## Ninj2 (Ninjurin-2), Rattus norvegicus

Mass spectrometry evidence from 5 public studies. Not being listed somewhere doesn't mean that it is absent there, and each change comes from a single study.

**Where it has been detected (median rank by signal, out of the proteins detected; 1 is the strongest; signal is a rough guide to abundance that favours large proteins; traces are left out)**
  spinal cord	no. 2400 of 6200 (3 studies, 2100 to 2700)
  hippocampus	no. 4800 of 7700 (2 studies, 3600 to 6000)

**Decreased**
  NHE6 knockout vs wild type — hippocampus of young (1.5-month-old) male rats — 1.4× (n=7)
  NHE6 knockout vs wild type — hippocampus of 8.5-month-old male rats — 3.6× (n=7)